== Gluconacetobacter diazotrophicus sdhB, Succinate dehydrogenase iron-sulfur subunit ==

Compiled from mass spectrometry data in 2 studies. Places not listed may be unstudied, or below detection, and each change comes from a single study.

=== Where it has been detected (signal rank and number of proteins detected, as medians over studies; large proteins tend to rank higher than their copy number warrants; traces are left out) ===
• cultured cells — no. 460 of 690 (1 study)

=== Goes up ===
• Gluconacetobacter diazotrophicus PAL5 cell cultures; 3.5 mM zinc chloride (12 h) vs untreated: 3.2x (n=3)

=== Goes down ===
• Gluconacetobacter diazotrophicus PAL5 cells grown to exponential phase; 2.5 mM CoCl2 vs untreated: 1.7x (n=3)